Homo sapiens Ras-like protein family member 11B (RASL11B)

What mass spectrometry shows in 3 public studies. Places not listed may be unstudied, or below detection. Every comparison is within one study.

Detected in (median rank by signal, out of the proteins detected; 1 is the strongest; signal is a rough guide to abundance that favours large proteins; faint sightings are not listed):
- OVCAR-8 cells; rank 4500 of 6600 (1 study)
- SH-SY5Y cells; rank 4700 of 7000 (1 study)

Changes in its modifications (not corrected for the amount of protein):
- S224 phosphorylation (Q9BPW5): human OVCAR5 ovarian cancer cells | cisplatin for 24 h vs untreated, V5 control cells | 2.2× higher (n=4)
- S224 phosphorylation (Q9BPW5): human OVCAR5 ovarian cancer cells | cisplatin for 24 h vs untreated, V5-CT45 cells | 1.8× higher (n=4)